Bacteroides thetaiotaomicron ahcY, Adenosylhomocysteinase

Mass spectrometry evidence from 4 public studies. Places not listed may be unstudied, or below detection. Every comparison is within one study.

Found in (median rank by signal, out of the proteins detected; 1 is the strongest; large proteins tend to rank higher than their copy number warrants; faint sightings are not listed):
  cultured cells (Bacteroides thetaiotaomicron with Agathobacter rectalis) | rank 80 of 2000 (1 study)
  cultured cells | rank 160 of 1900 (4 studies, 70 to 420)

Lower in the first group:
  Bacteroides thetaiotaomicron VPI-5482 cultures in minimal medium | egg-white protein vs glucose as sole carbon source | 1.8-fold (n=3)
  Bacteroides thetaiotaomicron VPI-5482 cultures in minimal medium | egg-white protein vs yeast protein as sole carbon source | 2-fold (n=4)
  whole cells of Bacteroides thetaiotaomicron VPI-5482 | rokA deletion in ppGpp0 background vs ppGpp0 alone | 1.5-fold (n=6)